## Felis catus PPP1R7 – Protein phosphatase 1 regulatory subunit 7

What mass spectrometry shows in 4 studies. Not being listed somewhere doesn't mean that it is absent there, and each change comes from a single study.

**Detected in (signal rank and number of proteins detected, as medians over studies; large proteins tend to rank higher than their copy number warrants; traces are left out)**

brain — rank 310 of 1300 (1 study)
renal medulla — rank 700 of 2400 (1 study)
renal cortex — rank 750 of 2600 (1 study)
skeletal muscle — rank 1200 of 2100 (1 study)
oocytes — rank 1600 of 3200 (1 study)